# APBB1 (Amyloid beta protein binding family B member 1), Sus scrofa

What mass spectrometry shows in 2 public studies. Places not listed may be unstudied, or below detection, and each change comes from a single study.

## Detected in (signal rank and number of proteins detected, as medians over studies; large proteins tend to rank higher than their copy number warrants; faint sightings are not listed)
- cerebral cortex — #2700 of 4600 (1 study)
- caudate nucleus — #2900 of 5100 (1 study)
- anterior pituitary cells — #4500 of 6400 (1 study)